## RABH1C – Ras-related protein RABH1c in Arabidopsis thaliana

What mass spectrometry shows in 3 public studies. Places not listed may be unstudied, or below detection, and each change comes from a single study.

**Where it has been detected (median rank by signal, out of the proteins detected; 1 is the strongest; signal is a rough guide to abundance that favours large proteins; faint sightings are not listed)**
• seed: no. 2200 of 7800 (1 study)

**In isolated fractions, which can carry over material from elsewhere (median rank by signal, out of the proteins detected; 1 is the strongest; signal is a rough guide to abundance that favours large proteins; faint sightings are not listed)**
• seed, monosomes: no. 1700 of 6300 (1 study)

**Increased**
• ciaf1-1 mutant vs wild type Col-0, in leaves of mature rosette of Arabidopsis thaliana: 1.6× (n=2)
• Cvi-0 vs Col-0, imbibed seeds, monosomal fraction, in seeds of Arabidopsis thaliana accession Cvi-0 vs seeds of Arabidopsis thaliana accession Col-0: 2× (n=3)